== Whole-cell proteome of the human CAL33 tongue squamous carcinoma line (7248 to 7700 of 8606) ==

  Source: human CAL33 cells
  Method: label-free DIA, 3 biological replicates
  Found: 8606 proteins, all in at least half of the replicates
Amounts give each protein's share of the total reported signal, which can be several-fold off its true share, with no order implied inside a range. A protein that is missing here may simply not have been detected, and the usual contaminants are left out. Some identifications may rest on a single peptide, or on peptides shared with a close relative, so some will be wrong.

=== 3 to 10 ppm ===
  Alpha-aminoadipic semialdehyde synthase, mitochondrial (AASS)
  Tyrosine-protein kinase ABL1 (ABL1)
  Acyl-coenzyme A thioesterase 2, mitochondrial (ACOT2)
  Zinc finger protein AEBP2 (AEBP2)
  Apoptosis-enhancing nuclease (AEN)
  1-acyl-sn-glycerol-3-phosphate acyltransferase alpha (AGPAT1)
  5-aminolevulinate synthase, non-specific, mitochondrial (ALAS1)
  tRNA (carboxymethyluridine(34)-5-O)-methyltransferase ALKBH8 (ALKBH8)
  Centrosome-associated protein ALMS1 (ALMS1)
  Protein AMN1 homolog (AMN1)
  Archaemetzincin-2 (AMZ2)
  Anaphase-promoting complex subunit 15 (ANAPC15)
  Ankyrin-1 (ANK1)
  Ankyrin repeat domain-containing protein 11 (ANKRD11)
  Ankyrin repeat domain-containing protein 27 (ANKRD27)
  Annexin A9 (ANXA9)
  AP-5 complex subunit beta-1 (AP5B1)
  Rho GTPase-activating protein 11A (ARHGAP11A)
  Rho GTPase-activating protein 4 (ARHGAP4)
  Rho guanine nucleotide exchange factor 40 (ARHGEF40)
  AT-rich interactive domain-containing protein 3B (ARID3B)
  ADP-ribosylation factor-like protein 13B (ARL13B)
  Armadillo repeat-containing protein 7 (ARMC7)
  Aryl hydrocarbon receptor nuclear translocator 2 (ARNT2)
  cAMP-regulated phosphoprotein 21 (ARPP21)
  ATPase family AAA domain-containing protein 5 (ATAD5)
  Atlastin-1 (ATL1)
  Copper-transporting ATPase 1 (ATP7A)
  N-acetyllactosaminide beta-1,3-N-acetylglucosaminyltransferase 2 (B3GNT2)
  Beta-1,4-galactosyltransferase 5 (B4GALT5)
  Transcription regulator protein BACH1 (BACH1)
  BCAS3 microtubule associated cell migration factor (BCAS3)
  B-cell CLL/lymphoma 7 protein family member A (BCL7A)
  BCLAF1 and THRAP3 family member 3 (BCLAF3)
  Protein bicaudal D homolog 1 (BICD1)
  Baculoviral IAP repeat-containing protein 2 (BIRC2)
  Fanconi anemia group J protein (BRIP1)
  Protein C19orf12 (C19orf12)
  UPF0538 protein C2orf76 (C2orf76)
  Uncharacterized protein C6orf132 (C6orf132)
  Calcium/calmodulin-dependent protein kinase kinase 2 (CAMKK2)
  Calpain-15 (CAPN15)
  Calpain-3 (CAPN3)
  Calpain-5 (CAPN5)
  Calpain-7 (CAPN7)
  Caspase-9 (CASP9)
  Coiled-coil domain-containing protein 102A (CCDC102A)
  Coiled-coil domain-containing protein 126 (CCDC126)
  T-cell surface glycoprotein CD1a (CD1A)
  Cyclin-dependent kinase inhibitor 1B (CDKN1B)
  CUGBP Elav-like family member 2 (CELF2)
  Centromere protein H (CENPH)
  Centrosomal protein of 164 kDa (CEP164)
  Centrosomal protein of 57 kDa (CEP57)
  Centrin-3 (CETN3)
  Cholinephosphotransferase 1 (CHPT1)
  CAP-Gly domain-containing linker protein 4 (CLIP4)
  Dual specificity protein kinase CLK1 (CLK1)
  CCR4-NOT transcription complex subunit 6 (CNOT6)
  Protein canopy homolog 4 (CNPY4)
  Copine-2 (CPNE2)
  Protein cereblon (CRBN)
  Beta/gamma crystallin domain-containing protein 2 (CRYBG2)
  Lambda-crystallin homolog (CRYL1)
  Centrosome and spindle pole-associated protein 1 (CSPP1)
  Carboxy-terminal domain RNA polymerase II polypeptide A small phosphatase 1 (CTDSP1)
  Transmembrane reductase CYB561D2 (CYB561D2)
  DDB1- and CUL4-associated factor 12 (DCAF12)
  ATP-dependent DNA helicase DDX11 (DDX11)
  C-myc promoter-binding protein (DENND4A)
  Diacylglycerol kinase epsilon (DGKE)
  DNA replication ATP-dependent helicase/nuclease DNA2 (DNA2)
  DnaJ homolog subfamily C member 16 (DNAJC16)
  Dynein axonemal light chain 1 (DNAL1)
  Dynein heavy chain domain-containing protein 1 (DNHD1)
  Histone-lysine N-methyltransferase, H3 lysine-79 specific (DOT1L)
  EGF-like repeat and discoidin I-like domain-containing protein 3 (EDIL3)
  Very long chain fatty acid elongase 4 (ELOVL4)
  Embigin (EMB)
  EGF domain-specific O-linked N-acetylglucosamine transferase (EOGT)
  Mammalian ependymin-related protein 1 (EPDR1)
  EPM2A-interacting protein 1 (EPM2AIP1)
  Glutamate-rich protein 1 (ERICH1)
  ERO1-like protein beta (ERO1B)
  EVI5-like protein (EVI5L)
  Exostosin-1 (EXT1)
  Exostosin-2 (EXT2)
  Protein FAM118B (FAM118B)
  Protein FAM210B, mitochondrial (FAM210B)
  Fanconi anemia group G protein (FANCG)
  Fatty acyl-CoA reductase 2 (FAR2)
  F-box DNA helicase 1 (FBH1)
  F-box only protein 30 (FBXO30)
  F-box only protein 4 (FBXO4)
  F-box/WD repeat-containing protein 5 (FBXW5)
  Tyrosine-protein kinase Fer (FER)
  Forkhead box protein C1 (FOXC1)
  Forkhead box protein P1 (FOXP1)
  Tyrosine-protein kinase FRK (FRK)
  Plasma alpha-L-fucosidase (FUCA2)
  GDP-fucose protein O-fucosyltransferase 4 (FUT11)
  Frizzled-7 (FZD7/FZD2)
  Neutral alpha-glucosidase C (GANC)
  Neuromodulin (GAP43)
  Growth arrest-specific protein 7 (GAS7)
  Flap endonuclease GEN homolog 1 (GEN1)
  Glutamine--fructose-6-phosphate aminotransferase [isomerizing] 2 (GFPT2)
  Glutaredoxin-1 (GLRX)
  Glucocorticoid modulatory element-binding protein 1 (GMEB1)
  Glycerol-3-phosphate acyltransferase 4 (GPAT4)
  G patch domain-containing protein 3 (GPATCH3)
  Integral membrane protein GPR180 (GPR180)
  G-protein coupled receptor 39 (GPR39)
  Golgi pH regulator A (GPR89A/GPR89B)
  Glutathione peroxidase 2 (GPX2)
  Beta-glucuronidase (GUSB)
  Probable E3 ubiquitin-protein ligase HECTD4 (HECTD4)
  3'-5' exoribonuclease HELZ2 (HELZ2)
  Transcription factor HES-2 (HES2)
  Hepatocyte growth factor activator serine protease (HGFAC)
  Hyccin 2 (HYCC2)
  DNA-binding protein inhibitor ID-3 (ID3)
  Intraflagellar transport protein 56 (IFT56)
  INO80 complex subunit B (INO80B)
  INO80 complex subunit C (INO80C)
  Phosphatidylinositide phosphatase SAC2 (INPP5F)
  Insulin receptor substrate 2 (IRS2)
  E3 ubiquitin-protein ligase Jade-2 (JADE2)
  Protein Jade-3 (JADE3)
  Protein jagged-2 (JAG2)
  Junctophilin-1 (JPH1)
  KAT8 regulatory NSL complex subunit 3 (KANSL3)
  Lysine-specific demethylase 6A (KDM6A)
  KH domain-containing, RNA-binding, signal transduction-associated protein 3 (KHDRBS3)
  Uncharacterized protein KIAA0040 (KIAA0040)
  Uncharacterized protein KIAA0513 (KIAA0513)
  Kinesin-like protein KIF16B (KIF16B)
  Kinesin-like protein KIF7 (KIF7)
  Kelch domain-containing protein 3 (KLHDC3)
  Kelch-like protein 7 (KLHL7)
  Trans-3-hydroxy-L-proline dehydratase (L3HYPDH)
  Leukocyte receptor cluster member 8 (LENG8)
  Protein lin-37 homolog (LIN37)
  Limb region 1 protein homolog (LMBR1)
  Leucine-rich repeat and calponin homology domain-containing protein 4 (LRCH4)
  LysM and putative peptidoglycan-binding domain-containing protein 1 (LYSMD1)
  Putative nucleotidyltransferase MAB21L1 (MAB21L1)
  Alpha-mannosidase 2x (MAN2A2)
  Mitogen-activated protein kinase kinase kinase 6 (MAP3K6)
  MAP kinase-activated protein kinase 3 (MAPKAPK3)
  E3 ubiquitin-protein ligase MARCHF6 (MARCHF6)
  Muscleblind-like protein 3 (MBNL3)
  Mediator of RNA polymerase II transcription subunit 31 (MED31)
  Multiple epidermal growth factor-like domains protein 9 (MEGF9)
  Protein N-lysine methyltransferase METTL21A (METTL21A)
  MIF4G domain-containing protein (MIF4GD)
  E3 ubiquitin-protein ligase makorin-3 (MKRN3)
  MLX-interacting protein (MLXIP)
  72 kDa type IV collagenase (MMP2)
  Vacuolar fusion protein MON1 homolog B (MON1B)
  MSL complex subunit 3 (MSL3)
  Metallothionein-1X (MT1X)
  Transcription termination factor 4, mitochondrial (MTERF4)
  Mitochondrial fission regulator 2 (MTFR2)
  Myotubularin-related protein 9 (MTMR9)
  NEDD4-binding protein 2 (N4BP2)
  N-alpha-acetyltransferase 16, NatA auxiliary subunit (NAA16)
  NAD kinase (NADK)
  Alpha-N-acetylgalactosaminidase (NAGA)
  Alpha-N-acetylglucosaminidase (NAGLU)
  N-acylneuraminate-9-phosphatase (NANP)
  Nucleosome assembly protein 1-like 5 (NAP1L5)
  Neurobeachin-like protein 1 (NBEAL1)
  NCK-interacting protein with SH3 domain (NCKIPSD)
  Nuclear receptor coactivator 1 (NCOA1)
  Bifunctional heparan sulfate N-deacetylase/N-sulfotransferase 1 (NDST1)
  NADH dehydrogenase [ubiquinone] 1 alpha subcomplex subunit 1 (NDUFA1)
  Nebulette (NEBL)
  Nuclear factor of activated T-cells, cytoplasmic 3 (NFATC3)
  Nuclear transcription factor Y subunit beta (NFYB)
  Ephexin-1 (NGEF)
  Peptide-N(4)-(N-acetyl-beta-glucosaminyl)asparagine amidase (NGLY1)
  RNA-binding protein Nova-1 (NOVA1)
  Nuclear receptor subfamily 2 group C member 1 (NR2C1)
  Neurexin-1 (NRXN1)
  Histone-lysine N-methyltransferase, H3 lysine-36 specific (NSD1)
  Mitochondrial coenzyme A diphosphatase NUDT8 (NUDT8)
  Dehydrodolichyl diphosphate synthase complex subunit NUS1 (NUS1)
  Overexpressed in colon carcinoma 1 protein (OCC1)
  Oxidative stress-responsive serine-rich protein 1 (OSER1)
  Oncostatin-M-specific receptor subunit beta (OSMR)
  Transmembrane prolyl 4-hydroxylase (P4HTM)
  Pantothenate kinase 3 (PANK3)
  Paired box protein Pax-9 (PAX9)
  All trans-polyprenyl-diphosphate synthase PDSS1 (PDSS1)
  Period circadian protein homolog 1 (PER1)
  Peroxisome assembly protein 26 (PEX26)
  Protein-glucosylgalactosylhydroxylysine glucosidase (PGGHG)
  PHD finger protein 1 (PHF1)
  PHD finger protein 12 (PHF12)
  PHD finger protein 20 (PHF20)
  Paired mesoderm homeobox protein 2A (PHOX2A)
  Phosphatidylinositol 4,5-bisphosphate 3-kinase catalytic subunit beta isoform (PIK3CB)
  Protein PIMREG (PIMREG)
  Membrane-associated phosphatidylinositol transfer protein 3 (PITPNM3)
  Homeobox protein PKNOX1 (PKNOX1)
  Phospholipase D2 (PLD2)
  Paraneoplastic antigen Ma2 (PNMA2)
  Patatin-like phospholipase domain-containing protein 2 (PNPLA2)
  DNA polymerase kappa (POLK)
  Ribonuclease P/MRP protein subunit POP5 (POP5)
  Phosphopantothenoylcysteine decarboxylase (PPCDC)
  Protein phosphatase 1 regulatory subunit 35 (PPP1R35)
  Serine/threonine-protein phosphatase 2A regulatory subunit B'' subunit beta (PPP2R3B)
  Serine/threonine-protein phosphatase 2A 56 kDa regulatory subunit beta isoform (PPP2R5B)
  Serine/threonine-protein phosphatase 2B catalytic subunit gamma isoform (PPP3CC)
  5'-AMP-activated protein kinase subunit gamma-2 (PRKAG2)
  Protein kinase C alpha type (PRKCA)
  Protein arginine N-methyltransferase 9 (PRMT9)
  Proline and serine-rich protein 1 (PROSER1)
  N-acetyltaurine hydrolase (PTER)
  Protein tyrosine phosphatase type IVA 1 (PTP4A1)
  tRNA pseudouridine synthase-like 1 (PUSL1)
  Peroxidasin homolog (PXDN)
  Ras-associating and dilute domain-containing protein (RADIL)
  RAF proto-oncogene serine/threonine-protein kinase (RAF1)
  Rap1 GTPase-activating protein 2 (RAP1GAP2)
  Ras association domain-containing protein 5 (RASSF5)
  Probable RNA-binding protein 23 (RBM23)
  Roquin-1 (RC3H1)
  RCC1 domain-containing protein 1 (RCCD1)
  RELT-like protein 1 (RELL1)
  Inactive rhomboid protein 1 (RHBDF1)
  GTP-binding protein Rit1 (RIT1)
  E3 ubiquitin-protein ligase RLIM (RLIM)
  E3 ubiquitin-protein ligase RNF115 (RNF115)
  E3 ubiquitin-protein ligase RNF168 (RNF168)
  E3 ubiquitin-protein ligase RNF169 (RNF169)
  E3 ubiquitin-protein ligase RNF216 (RNF216)
  E3 ubiquitin-protein ligase RNF34 (RNF34)
  Regulation of nuclear pre-mRNA domain-containing protein 1A (RPRD1A)
  Store-operated calcium entry-associated regulatory factor (SARAF)
  SCAN domain-containing protein 1 (SCAND1)
  S phase cyclin A-associated protein in the endoplasmic reticulum (SCAPER)
  Secretogranin-2 (SCG2)
  Selenide, water dikinase 2 (SEPHS2)
  Serine incorporator 5 (SERINC5)
  Serine/threonine-protein kinase Sgk3 (SGK3)
  Kidney mitochondrial carrier protein 1 (SLC25A30)
  Mitochondrial glutathione transporter SLC25A40 (SLC25A40)
  Solute carrier family 2, facilitated glucose transporter member 6 (SLC2A6)
  Proton-coupled zinc antiporter SLC30A5 (SLC30A5)
  High affinity copper uptake protein 1 (SLC31A1)
  Sodium-coupled neutral amino acid transporter 7 (SLC38A7)
  Solute carrier family 41 member 3 (SLC41A3)
  Sphingomyelin phosphodiesterase 2 (SMPD2)
  E3 ubiquitin-protein ligase SMURF2 (SMURF2)
  Sorting nexin-16 (SNX16)
  Sortilin-related receptor (SORL1)
  Transcription factor SOX-4 (SOX4)
  Transcription factor SOX-9 (SOX9/SOX10/SOX8)
  Nuclear body protein SP140-like protein (SP140L)
  Sperm surface protein Sp17 (SPA17)
  Sprouty-related, EVH1 domain-containing protein 2 (SPRED2/SPRED1)
  Sterol regulatory element-binding protein 2 (SREBF2)
  Serum response factor (SRF)
  Calcium-responsive transactivator (SS18L1)
  Alpha-N-acetylgalactosaminide alpha-2,6-sialyltransferase 2 (ST6GALNAC2)
  Stimulator of interferon genes protein (STING1)
  Serine/threonine-protein kinase 35 (STK35)
  Histone-lysine N-methyltransferase SUV39H1 (SUV39H1)
  ATPase SWSAP1 (SWSAP1)
  Synaptojanin-2 (SYNJ2)
  Transcriptional adapter 2-beta (TADA2B)
  Transport and Golgi organization protein 6 homolog (TANGO6)
  TBC1 domain family member 25 (TBC1D25)
  Tubulin-specific chaperone cofactor E-like protein (TBCEL)
  TBC domain-containing protein kinase-like protein (TBCK)
  Transducin beta-like protein 3 (TBL3)
  Tudor and KH domain-containing protein (TDRKH)
  Teneurin-3 (TENM3)
  Protein THEMIS (THEMIS)
  Treslin (TICRR)
  TERF1-interacting nuclear factor 2 (TINF2)
  TM2 domain-containing protein 3 (TM2D3)
  Transmembrane and coiled-coil domain protein 3 (TMCC3)
  Transmembrane protein 102 (TMEM102)
  Transmembrane protein 138 (TMEM138)
  Transmembrane protein 62 (TMEM62)
  Trimethyllysine dioxygenase, mitochondrial (TMLHE)
  Tumor necrosis factor receptor superfamily member 10A (TNFRSF10A)
  Poly [ADP-ribose] polymerase tankyrase-1 (TNKS)
  Torsin-2A (TOR2A)
  Translocating chain-associated membrane protein 2 (TRAM2)
  Trafficking protein particle complex subunit 6A (TRAPPC6A)
  Three-prime repair exonuclease 1 (TREX1)
  Tripartite motif-containing protein 2 (TRIM2)
  tRNA:m(4)X modification enzyme TRM13 homolog (TRMT13)
  Tetratricopeptide repeat protein 17 (TTC17)
  Dolichyl-diphosphooligosaccharide--protein glycosyltransferase subunit TUSC3 (TUSC3)
  tRNA wybutosine-synthesizing protein 3 homolog (TYW3)
  UL16-binding protein 2 (ULBP2)
  Uridine phosphorylase 2 (UPP2)
  U6 snRNA phosphodiesterase 1 (USB1)
  Ubiquitin carboxyl-terminal hydrolase 12 (USP12)
  Ubiquitin carboxyl-terminal hydrolase 30 (USP30)
  Valine--tRNA ligase, mitochondrial (VARS2)
  Very low-density lipoprotein receptor (VLDLR)
  Intermembrane lipid transfer protein VPS13B (VPS13B)
  VPS35 endosomal protein-sorting factor-like (VPS35L)
  WD repeat-containing protein 19 (WDR19)
  WD repeat, SAM and U-box domain-containing protein 1 (WDSUB1)
  Winged helix repair factor 1 (WHR1)
  DNA repair protein complementing XP-C cells (XPC)
  Protein YIF1B (YIF1B)
  Zinc finger and BTB domain-containing protein 1 (ZBTB1)
  Zinc finger CCHC domain-containing protein 2 (ZCCHC2)
  Palmitoyltransferase ZDHHC21 (ZDHHC21)
  AN1-type zinc finger protein 2B (ZFAND2B)
  Protrudin (ZFYVE27)
  Zinc finger MYND domain-containing protein 19 (ZMYND19)
  Zinc finger protein 16 (ZNF16)
  Zinc finger protein 358 (ZNF358)
  Zinc finger protein 580 (ZNF580)
  Zinc finger HIT domain-containing protein 1 (ZNHIT1)
  Zinc finger and SCAN domain-containing protein 26 (ZSCAN26)

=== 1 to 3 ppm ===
  ATP-binding cassette sub-family C member 2 (ABCC2)
  1-acylglycerol-3-phosphate O-acyltransferase ABHD5 (ABHD5)
  BRCA1-A complex subunit Abraxas 1 (ABRAXAS1)
  Ankyrin repeat- and BTB/POZ domain-containing protein 3 (ABTB3)
  Angiotensin-converting enzyme (ACE)
  Adhesion G protein-coupled receptor L2 (ADGRL2)
  Adenosylhomocysteinase 3 (AHCYL2)
  S-adenosylmethionine decarboxylase proenzyme (AMD1)
  Rho GTPase-activating protein 31 (ARHGAP31)
  Rho GTPase-activating protein 45 (ARHGAP45)
  Armadillo repeat-containing protein 5 (ARMC5)
  Arrestin-C (ARR3)
  Sodium/potassium-transporting ATPase subunit alpha-3 (ATP1A3)
  Bone morphogenetic protein 7 (BMP7)
  Zinc finger protein basonuclin-1 (BNC1)
  Breast cancer type 2 susceptibility protein (BRCA2)
  B-cell antigen receptor complex-associated protein alpha chain (CD79A)
  Centromere protein P (CENPP)
  Centromere protein U (CENPU)
  Chromosome transmission fidelity protein 8 homolog (CHTF8)
  Atypical kinase COQ8A, mitochondrial (COQ8A)
  Centrosomal P4.1-associated protein (CPAP)
  Fractalkine (CX3CL1)
  Disheveled-associated activator of morphogenesis 1 (DAAM1)
  DENN domain-containing protein 4B (DENND4B)
  Dehydrogenase/reductase SDR family member 11 (DHRS11)
  Protein DOP1B (DOP1B)
  Dual specificity protein phosphatase 22 (DUSP22)
  Transcription factor E2F3 (E2F3)
  EEF1A lysine methyltransferase 2 (EEF1AKMT2)
  Band 4.1-like protein 3 (EPB41L3)
  Protein FAM219A (FAM219A)
  Protein FAM89A (FAM89A)
  Fibrosin-1-like protein (FBRSL1)
  F-box/WD repeat-containing protein 4 (FBXW4)
  GDP-D-glucose phosphorylase 1 (GDPGP1)
  RAB6-interacting golgin (GORAB)
  GRAM domain-containing protein 4 (GRAMD4)
  Gremlin-1 (GREM1)
  GrpE protein homolog 2, mitochondrial (GRPEL2)
  Histone H2A type 1-B/E (H2AC4/H2AC7/H2AC25)
  HIG1 domain family member 1A, mitochondrial (HIGD1A)
  Heparanase (HPSE)
  Intraflagellar transport protein 88 homolog (IFT88)
  Interleukin-6 receptor subunit beta (IL6ST)
  Histone acetyltransferase KAT2A (KAT2A)
  BTB/POZ domain-containing protein KCTD17 (KCTD17)
  Bifunctional peptidase and arginyl-hydroxylase JMJD5 (KDM8)
  Kinesin-like protein KIF17 (KIF17)
  Centrosomal protein kizuna (KIZ)
  Ligand of Numb protein X 2 (LNX2)
  DNA helicase MCM9 (MCM9)
  Multiple C2 and transmembrane domain-containing protein 2 (MCTP2)
  Homeobox protein Meis2 (MEIS2)
  Melanotransferrin (MELTF)
  Alpha-1,6-mannosylglycoprotein 6-beta-N-acetylglucosaminyltransferase A (MGAT5)
  Metal-response element-binding transcription factor 2 (MTF2)
  Mitochondrial fission regulator 1-like (MTFR1L)
  Peptide chain release factor 1-like, mitochondrial (MTRF1L)
  Protein MTSS 2 (MTSS2)
  Myosin light chain kinase, smooth muscle (MYLK)
  Myogenesis-regulating glycosidase (MYORG)
  SOSS complex subunit B2 (NABP1)
  Next to BRCA1 gene 1 protein (NBR1)
  Neural cell adhesion molecule 1 (NCAM1)
  Endonuclease 8-like 3 (NEIL3)
  Protein NPAT (NPAT)
  Oxysterols receptor LXR-beta (NR1H2)
  8-oxo-dGDP phosphatase NUDT18 (NUDT18)
  Outer dense fiber protein 2 (ODF2)
  Platelet-activating factor acetylhydrolase 2, cytoplasmic (PAFAH2)
  PALM2-AKAP2 fusion protein (PALM2AKAP2)
  PAN2-PAN3 deadenylation complex catalytic subunit PAN2 (PAN2)
  Peroxisomal trans-2-enoyl-CoA reductase (PECR)
  Pleckstrin homology-like domain family B member 3 (PHLDB3)
  Piezo-type mechanosensitive ion channel component 1 (PIEZO1)
  Protein O-linked-mannose beta-1,2-N-acetylglucosaminyltransferase 1 (POMGNT1)
  Protection of telomeres protein 1 (POT1)
  Serine/threonine-protein phosphatase 4 regulatory subunit 4 (PPP4R4)
  Peroxisome proliferator-activated receptor gamma coactivator-related protein 1 (PPRC1)
  Protease-associated domain-containing protein 1 (PRADC1)
  Protein arginine N-methyltransferase 6 (PRMT6)
  Cell cycle checkpoint protein RAD17 (RAD17)
  Rabenosyn-5 (RBSN)
  RalBP1-associated Eps domain-containing protein 2 (REPS2)
  DNA-binding protein RFX7 (RFX7)
  Inactive rhomboid protein 2 (RHBDF2)
  RILP-like protein 1 (RILPL1)
  Zinc finger protein Rlf (RLF)
  E3 ubiquitin-protein transferase RMND5B (RMND5B)
  2-5A-dependent ribonuclease (RNASEL)
  RPA-interacting protein (RPAIN)
  Protein SCAI (SCAI)
  Polycomb protein SCMH1 (SCMH1)
  SEC14-like protein 1 (SEC14L1)
  Selenocysteine insertion sequence-binding protein 2 (SECISBP2)
  Sentrin-specific protease 7 (SENP7)
  Shiftless antiviral inhibitor of ribosomal frameshifting protein (SHFL)
  Mitochondrial nicotinamide adenine dinucleotide transporter SLC25A51 (SLC25A51)
  Solute carrier family 2, facilitated glucose transporter member 8 (SLC2A8)
  Proton-coupled zinc antiporter SLC30A9, mitochondrial (SLC30A9)
  Guanine nucleotide exchange protein SMCR8 (SMCR8)
  snRNA-activating protein complex subunit 1 (SNAPC1)
  U11/U12 small nuclear ribonucleoprotein 35 kDa protein (SNRNP35)
  Sphingosine kinase 1 (SPHK1)
  Spindlin interactor and repressor of chromatin-binding protein (SPINDOC)
  DNA-dependent metalloprotease SPRTN (SPRTN)
  Starch-binding domain-containing protein 1 (STBD1)
  Stathmin-3 (STMN3)
  Syntabulin (SYBU)
  Transcription elongation factor A protein-like 1 (TCEAL1)
  Transforming growth factor beta-1 proprotein (TGFB1)
  TLC domain-containing protein 4 (TLCD4)
  Tropomodulin-1 (TMOD1)
  Transmembrane protein with metallophosphoesterase domain (TMPPE)
  TNF receptor-associated factor 4 (TRAF4)
  E3 ubiquitin-protein ligase TRIM38 (TRIM38)
  Tetratricopeptide repeat protein 28 (TTC28)
  Serine/threonine-protein kinase ULK3 (ULK3)
  Ubiquitin carboxyl-terminal hydrolase 53 (USP53)
  Serine/threonine-protein kinase VRK3 (VRK3)
  Zinc finger matrin-type protein 3 (ZMAT3)
  Zinc finger protein OZF (ZNF146)
  Zinc finger protein 362 (ZNF362)
  Zinc finger protein 436 (ZNF436)
  Zinc finger protein 680 (ZNF680)
  Zinc finger protein 8 (ZNF8)